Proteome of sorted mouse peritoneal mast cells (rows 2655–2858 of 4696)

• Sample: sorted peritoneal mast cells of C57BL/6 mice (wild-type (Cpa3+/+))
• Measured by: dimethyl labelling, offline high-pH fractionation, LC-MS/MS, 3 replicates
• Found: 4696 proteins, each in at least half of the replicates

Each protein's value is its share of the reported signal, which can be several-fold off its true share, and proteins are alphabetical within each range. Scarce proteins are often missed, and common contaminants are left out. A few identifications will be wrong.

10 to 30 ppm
• Acadsb (Short/branched chain specific acyl-CoA dehydrogenase, mitochondrial)
• Acsl1 (Long-chain-fatty-acid--CoA ligase 1)
• Adar (Double-stranded RNA-specific adenosine deaminase)
• Ado (2-aminoethanethiol dioxygenase)
• Agpat3 (1-acyl-sn-glycerol-3-phosphate acyltransferase gamma)
• Ampd2 (AMP deaminase 2)
• Ano6 (Anoctamin-6)
• Apaf1 (Apoptotic protease-activating factor 1)
• Apobec3 (DNA dC->dU-editing enzyme APOBEC-3)
• Arfgap3 (ADP-ribosylation factor GTPase-activating protein 3)
• Armc8 (Armadillo repeat-containing protein 8)
• Arpc5l (Actin-related protein 2/3 complex subunit 5-like protein)
• Aspa (Aspartoacylase)
• Babam2 (BRISC and BRCA1-A complex member 2)
• Bak1 (Bcl-2 homologous antagonist/killer)
• Baz2b (Bromodomain adjacent to zinc finger domain protein 2B)
• Bcap29 (B-cell receptor-associated protein 29)
• Bcas2 (Pre-mRNA-splicing factor SPF27)
• Bcl9l (B-cell CLL/lymphoma 9-like protein)
• Bop1 (Ribosome biogenesis protein BOP1)
• Bri3bp (BRI3-binding protein)
• Brk1 (Protein BRICK1)
• Btf3l4 (Transcription factor BTF3 homolog 4)
• Capn5 (Calpain-5)
• Casp6 (Caspase-6)
• Cblb (E3 ubiquitin-protein ligase CBL-B)
• Cdk6 (Cyclin-dependent kinase 6)
• Cep83 (Centrosomal protein of 83 kDa)
• Cetn2 (Centrin-2)
• Chmp1b2 (Charged multivesicular body protein 1B2)
• Ciao1 (Probable cytosolic iron-sulfur protein assembly protein CIAO1)
• Clasp2 (CLIP-associating protein 2)
• Cnot3 (CCR4-NOT transcription complex subunit 3)
• Cops8 (COP9 signalosome complex subunit 8)
• Ctdp1 (RNA polymerase II subunit A C-terminal domain phosphatase)
• Cwc15 (Spliceosome-associated protein CWC15 homolog)
• Cyth1 (Cytohesin-1)
• Cyth4 (Cytohesin-4)
• Dennd10 (DENN domain-containing protein 10)
• Dido1 (Death-inducer obliterator 1)
• Dis3l2 (DIS3-like exonuclease 2)
• Dmxl1 (DmX-like protein 1)
• Dnttip2 (Deoxynucleotidyltransferase terminal-interacting protein 2)
• Dr1 (Protein Dr1)
• Dusp3 (Dual specificity protein phosphatase 3)
• Dynlt1 (Dynein light chain Tctex-type 1)
• Eif2ak2 (Interferon-induced, double-stranded RNA-activated protein kinase)
• Eif2b5 (Translation initiation factor eIF2B subunit epsilon)
• Eif2s3y (Eukaryotic translation initiation factor 2 subunit 3, Y-linked)
• Elovl1 (Very long chain fatty acid elongase 1)
• Epb41l1 (Band 4.1-like protein 1)
• Eps8 (Epidermal growth factor receptor kinase substrate 8)
• Exosc8 (Exosome complex component RRP43)
• Fam76b (Protein FAM76B)
• Fgd3 (FYVE, RhoGEF and PH domain-containing protein 3)
• Fhit (Bis(5'-adenosyl)-triphosphatase)
• Fnta (Protein farnesyltransferase/geranylgeranyltransferase type-1 subunit alpha)
• Foxp1 (Forkhead box protein P1)
• Fxyd5 (FXYD domain-containing ion transport regulator 5)
• Fyn (Tyrosine-protein kinase Fyn)
• Gatad2a (Transcriptional repressor p66 alpha)
• Grap2 (GRB2-related adaptor protein 2)
• Grk6 (G protein-coupled receptor kinase 6)
• Gys1 (Glycogen [starch] synthase, muscle)
• H2-Aa (H-2 class II histocompatibility antigen, A-U alpha chain)
• Hars2 (Histidine--tRNA ligase, mitochondrial)
• Hdac2 (Histone deacetylase 2)
• Hdgfl2 (Hepatoma-derived growth factor-related protein 2)
• Hectd1 (E3 ubiquitin-protein ligase HECTD1)
• Hmbs (Porphobilinogen deaminase)
• Hspa14 (Heat shock 70 kDa protein 14)
• Iah1 (Isoamyl acetate-hydrolyzing esterase 1 homolog)
• Icam1 (Intercellular adhesion molecule 1)
• Irf3 (Interferon regulatory factor 3)
• Kmt2a (Histone-lysine N-methyltransferase 2A)
• Krt18 (Keratin, type I cytoskeletal 18)
• Lemd3 (Inner nuclear membrane protein Man1)
• Limd1 (LIM domain-containing protein 1)
• Lrch4 (Leucine-rich repeat and calponin homology domain-containing protein 4)
• Map2k6 (Dual specificity mitogen-activated protein kinase kinase 6)
• Med15 (Mediator of RNA polymerase II transcription subunit 15)
• Mepce (7SK snRNA methylphosphate capping enzyme)
• Mgat2 (Alpha-1,6-mannosyl-glycoprotein 2-beta-N-acetylglucosaminyltransferase)
• Mospd2 (Motile sperm domain-containing protein 2)
• Mpst (3-mercaptopyruvate sulfurtransferase)
• Mrpl43 (Large ribosomal subunit protein mL43)
• Mtmr9 (Myotubularin-related protein 9)
• Mtx1 (Metaxin-1)
• Myo6 (Unconventional myosin-VI)
• Naprt (Nicotinate phosphoribosyltransferase)
• Nckap1 (Nck-associated protein 1)
• Ncoa7 (Nuclear receptor coactivator 7)
• Ncor1 (Nuclear receptor corepressor 1)
• Ndufb8 (NADH dehydrogenase [ubiquinone] 1 beta subcomplex subunit 8, mitochondrial)
• Nelfa (Negative elongation factor A)
• Nfia (Nuclear factor 1 A-type)
• Nit1 (Deaminated glutathione amidase)
• Nudt9 (ADP-ribose pyrophosphatase, mitochondrial)
• Ormdl3 (ORM1-like protein 3)
• Pdpr (Pyruvate dehydrogenase phosphatase regulatory subunit, mitochondrial)
• Pex19 (Peroxisomal biogenesis factor 19)
• Phf5a (PHD finger-like domain-containing protein 5A)
• Pip4k2c (Phosphatidylinositol 5-phosphate 4-kinase type-2 gamma)
• Pitpnc1 (Cytoplasmic phosphatidylinositol transfer protein 1)
• Plxdc2 (Plexin domain-containing protein 2)
• Pold1 (DNA polymerase delta catalytic subunit)
• Ppig (Peptidyl-prolyl cis-trans isomerase G)
• Ppil3 (Peptidyl-prolyl cis-trans isomerase-like 3)
• Ppme1 (Protein phosphatase methylesterase 1)
• Praf2 (PRA1 family protein 2)
• Prpf31 (U4/U6 small nuclear ribonucleoprotein Prp31)
• Prxl2a (Peroxiredoxin-like 2A)
• Psph (Phosphoserine phosphatase)
• Ptpra (Receptor-type tyrosine-protein phosphatase alpha)
• Rab3gap1 (Rab3 GTPase-activating protein catalytic subunit)
• Rab3gap2 (Rab3 GTPase-activating protein non-catalytic subunit)
• Rab43 (Ras-related protein Rab-43)
• Rabep1 (Rab GTPase-binding effector protein 1)
• Rae1 (mRNA export factor)
• Rbm15 (RNA-binding protein 15)
• Rbm22 (Pre-mRNA-splicing factor RBM22)
• Rbms1 (RNA-binding motif, single-stranded-interacting protein 1)
• Rimoc1 (RAB7A-interacting MON1-CCZ1 complex subunit 1)
• Scarb2 (Lysosome membrane protein 2)
• Scyl2 (SCY1-like protein 2)
• Smap2 (Stromal membrane-associated protein 2)
• Smg1 (Serine/threonine-protein kinase SMG1)
• Smndc1 (Survival of motor neuron-related-splicing factor 30)
• Srp14 (Signal recognition particle 14 kDa protein)
• Srpk1 (SRSF protein kinase 1)
• Srpra (Signal recognition particle receptor subunit alpha)
• Stub1 (E3 ubiquitin-protein ligase CHIP)
• Surf2 (Surfeit locus protein 2)
• Tbc1d13 (TBC1 domain family member 13)
• Thoc1 (THO complex subunit 1)
• Tiam2 (Rho guanine nucleotide exchange factor TIAM2)
• Timm23 (Mitochondrial import inner membrane translocase subunit Tim23)
• Tlr9 (Toll-like receptor 9)
• Tollip (Toll-interacting protein)
• Tor1aip2 (Torsin-1A-interacting protein 2)
• Tor4a (Torsin-4A)
• Tpd52 (Tumor protein D52)
• Trappc9 (Trafficking protein particle complex subunit 9)
• Trim34a (E3 ubiquitin-protein ligase TRIM34A)
• Trim47 (E3 ubiquitin-protein ligase TRIM47)
• Ttc7a (Tetratricopeptide repeat protein 7A)
• Uba7 (Ubiquitin-like modifier-activating enzyme 7)
• Ubfd1 (Ubiquitin domain-containing protein UBFD1)
• Ubl5 (Ubiquitin-like protein 5)
• Uprt (Uracil phosphoribosyltransferase homolog)
• Utp14a (U3 small nucleolar RNA-associated protein 14 homolog A)
• Vps26c (Vacuolar protein sorting-associated protein 26C)
• Vps52 (Vacuolar protein sorting-associated protein 52 homolog)
• Vrk3 (Serine/threonine-protein kinase VRK3)
• Wbp2 (WW domain-binding protein 2)
• Wdr11 (WD repeat-containing protein 11)
• Wdr37 (WD repeat-containing protein 37)
• Wdr70 (WD repeat-containing protein 70)
• Wdr82 (WD repeat-containing protein 82)
• Wtap (Pre-mRNA-splicing regulator WTAP)
• Xrcc6 (X-ray repair cross-complementing protein 6)

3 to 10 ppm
• Acap1 (Arf-GAP with coiled-coil, ANK repeat and PH domain-containing protein 1)
• Anks1a (Ankyrin repeat and SAM domain-containing protein 1A)
• Ap1s2 (AP-1 complex subunit sigma-2)
• Apoo (MICOS complex subunit Mic26)
• Atp5mg (ATP synthase F(0) complex subunit g, mitochondrial)
• Bloc1s1 (Biogenesis of lysosome-related organelles complex 1 subunit 1)
• Cadm3 (Cell adhesion molecule 3)
• Ccdc137 (Coiled-coil domain-containing protein 137)
• Cdyl (Chromodomain Y-like protein)
• Csnk1a1 (Casein kinase I isoform alpha)
• Dhrs3 (Short-chain dehydrogenase/reductase 3)
• Dhx38 (Pre-mRNA-splicing factor ATP-dependent RNA helicase PRP16)
• Dtx3l (E3 ubiquitin-protein ligase DTX3L)
• Ecpas (Proteasome adapter and scaffold protein ECM29)
• Epn1 (Epsin-1)
• Exosc7 (Exosome complex exonuclease RRP42)
• Fn3krp (Ketosamine-3-kinase)
• Fubp3 (Far upstream element (FUSE) binding protein 3)
• Helz (Probable helicase with zinc finger domain)
• Itga4 (Integrin alpha-4)
• Mapkapk3 (MAP kinase-activated protein kinase 3)
• Mfn2 (Mitofusin-2)
• Ncbp3 (Nuclear cap-binding protein subunit 3)
• Nudcd2 (NudC domain-containing protein 2)
• Nudt5 (ADP-sugar pyrophosphatase)
• Oard1 (ADP-ribose glycohydrolase OARD1)
• Pex11b (Peroxisomal membrane protein 11B)
• Pgap1 (GPI inositol-deacylase)
• Prmt3 (Protein arginine N-methyltransferase 3)
• Psmg1 (Proteasome assembly chaperone 1)
• Ptpn9 (Tyrosine-protein phosphatase non-receptor type 9)
• Pzp (Pregnancy zone protein)
• Rabgap1 (Rab GTPase-activating protein 1)
• Rbbp5 (Retinoblastoma-binding protein 5)
• Rnps1 (RNA-binding protein with serine-rich domain 1)
• Rprd2 (Regulation of nuclear pre-mRNA domain-containing protein 2)
• Sec24b (SEC24 homolog B, COPII coat complex component)
• Tgtp1 (T-cell-specific guanine nucleotide triphosphate-binding protein 1)
• Tomm22 (Mitochondrial import receptor subunit TOM22 homolog)
• Trmt2a (tRNA (uracil-5-)-methyltransferase homolog A)
• Uqcr10 (Cytochrome b-c1 complex subunit 9)
• Washc1 (WASH complex subunit 1)
• Wipf1 (WAS/WASL-interacting protein family member 1)